Title: PAK6, Serine/threonine-protein kinase PAK 6, Homo sapiens [Q9NQU5]

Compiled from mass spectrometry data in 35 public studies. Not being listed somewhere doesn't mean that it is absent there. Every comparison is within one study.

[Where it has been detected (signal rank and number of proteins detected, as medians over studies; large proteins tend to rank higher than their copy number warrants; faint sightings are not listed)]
- keratinocytes — no. 2200 of 4300 (1 study)
- prefrontal cortex — no. 3500 of 8500 (1 study)
- colorectal tumor — no. 4000 of 10000 (1 study)
- HaCaT cells (Homo sapiens with Human alphaherpesvirus 1) — no. 3400 of 6600 (1 study)
- hippocampal graft (Homo sapiens with Mus musculus) — no. 3700 of 7600 (1 study)
- colon cancer cells — no. 3400 of 6100 (1 study)
- lung adenocarcinoma cells — no. 4100 of 7100 (2 studies, 3400 to 4700)
- KM12C cells — no. 4000 of 6800 (1 study)
- 2-cell embryo — no. 3800 of 6100 (1 study)
- KM12SM cells — no. 4000 of 6700 (1 study)
- A431 cells — no. 4500 of 8000 (2 studies, 4100 to 4900)
- germinal vesicle oocytes — no. 4000 of 6000 (1 study)
- LS180 cells — no. 5500 of 11000 (1 study)
- PC-3 cells — no. 5500 of 9000 (1 study)
- 22Rv1 cells — no. 5000 of 7300 (1 study)
- SU.86.86 cells — no. 5300 of 7900 (1 study)
- NCI-H660 cells — no. 5800 of 9500 (1 study)
- HCT116 cells — no. 5600 of 8700 (3 studies, 4600 to 5700)
- DLD-1 cells — no. 5800 of 8900 (3 studies, 3100 to 6700)
- HaCaT cells — no. 5800 of 8400 (3 studies, 3300 to 6400)
- MDA-MB-468 cells — no. 7100 of 11000 (1 study)

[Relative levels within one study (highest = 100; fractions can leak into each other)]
- SUM149PT cells 100, HCC1143 cells 80, HCC38 cells 67, CAL-51 cells 51, down to T47D cells 39
- HCC1599 cells 100, MDA-MB-468 cells 88, BT-549 cells 74, HCC1937 cells 70, down to SUM185PE cells 53
- MHH-CALL-2 cells 100, TALL-104 cells 67, A3 cells 30, COG-LL-356h cells 24, down to COG-LL-319h cells 5

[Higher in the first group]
- 10-week cortical organoids differentiated from human induced pluripotent stem cells vs human induced pluripotent stem cells (UCLiOO017-A-1 line); cortical organoids (IDMA medium) vs undifferentiated iPSCs: quantified only in IDMA organoid (n=3)
- 10-week cortical organoids differentiated from human induced pluripotent stem cells vs human induced pluripotent stem cells (UCLiOO017-A-1 line); cortical organoids (BrainPhys medium) vs undifferentiated iPSCs: quantified only in BrainPhys organoid (n=3)
- human induced pluripotent stem cells differentiated into keratinocytes in culture; day 17 of differentiation vs day 0: 3.9× (n=5)

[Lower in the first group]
- human clear cell renal cell carcinoma (ccRCC) cell line cells; STBD1 siRNA knockdown vs control siRNA: 2× (n=3)
- human HCC827 lung adenocarcinoma cells; gefitinib-resistant HCC827/GR vs parental HCC827: quantified only in HCC827 parental (n=3)
- human induced pluripotent stem cells differentiated into keratinocytes in culture; passage 0 vs day 17 of differentiation: 2.1× (n=5)

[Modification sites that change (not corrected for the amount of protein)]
- S165 phosphorylation (Q9NQU5): human BT-474 cells; 10% serum (10 min) vs untreated: 1.8× higher (n=4)
- S165 phosphorylation (Q9NQU5): human DLD-1 cells; 10% serum (10 min) vs untreated: 2.2× higher (n=4)
- S179 phosphorylation (Q9NQU5): human BT-474 cells; 10% serum (10 min) vs untreated: 1.5× lower (n=4)
- S179 phosphorylation (Q9NQU5): human DLD-1 cells; 10% serum (10 min) vs untreated: 2.1× lower (n=4)
- S179 phosphorylation (Q9NQU5): human HaCaT cells; 10% serum (10 min) vs untreated: 2.1× lower (n=4)
- S207 phosphorylation (Q9NQU5): human DLD-1 cells; 10% serum (10 min) vs untreated: 2× lower (n=4)
- S246 phosphorylation (Q9NQU5): human 5637 bladder cancer cells; hypoxia and glucose deprivation vs normoxia and glucose-replete: 1.7× lower (n=3)
- S246 phosphorylation (Q9NQU5): human HCT116 cells; Salmonella infection (30 min) vs uninfected: 2.9× lower (n=3)
- S246 phosphorylation (Q9NQU5): human HCT116 cells; Salmonella infection for 2 h vs 30 min: 2× higher (n=3)
- S248 phosphorylation (Q9NQU5): human 5637 bladder cancer cells; hypoxia and glucose deprivation vs normoxia and glucose-replete: 2× lower (n=3)
- S248 phosphorylation (Q9NQU5): human HCT116 cells; Salmonella infection (30 min) vs uninfected: 2.4× lower (n=3)
- S248 phosphorylation (Q9NQU5): human HCT116 cells; Salmonella infection (2 h) vs uninfected: 2.1× lower (n=3)
- S263 phosphorylation (Q9NQU5): human BT-474 cells; 10% serum (10 min) vs untreated: 1.5× lower (n=4)
- S263 phosphorylation (Q9NQU5): human HaCaT cells; 10% serum (10 min) vs untreated: 3.8× lower (n=4)
- S346 phosphorylation (Q9NQU5): human SW837 colorectal cancer cells; MRTX1257 (72 h) vs DMSO: 1.6× higher (n=4)
- S347 phosphorylation (Q9NQU5): human HCT116 cells; Salmonella infection (30 min) vs uninfected: 2.4× lower (n=3)
- S347 phosphorylation (Q9NQU5): human HEK293 cells; 14H SGK inhibitor vs DMSO, both with IGF1: 1.4× lower (n=3)
- S351 phosphorylation (Q9NQU5): human DLD-1 cells; 10% serum (10 min) vs untreated: 1.7× lower (n=4)
- S351 phosphorylation (Q9NQU5): human HCT116 cells; Salmonella infection (30 min) vs uninfected: 3.4× lower (n=3)
- S351 phosphorylation (Q9NQU5): human HCT116 cells; Salmonella infection for 2 h vs 30 min: 1.9× higher (n=3)
- S560 phosphorylation (Q9NQU5): human PANC-1 pancreatic carcinoma cells; vvDD-IL2 vaccinia virus infection vs mock: 1.4× lower (n=4)
- T99 phosphorylation (Q9NQU5): human HaCaT cells; 10% serum (10 min) vs untreated: 1.5× higher (n=4)
- Y144 phosphorylation (Q9NQU5): human SW620 colorectal carcinoma cells; regorafenib, selumetinib, vemurafenib and GDC-0994 combination vs vehicle: 1.8× lower (n=2)
- Y365 phosphorylation (Q9NQU5): human MIA PaCa-2 cells; 10% serum (10 min) vs untreated: 7.2× lower (n=4)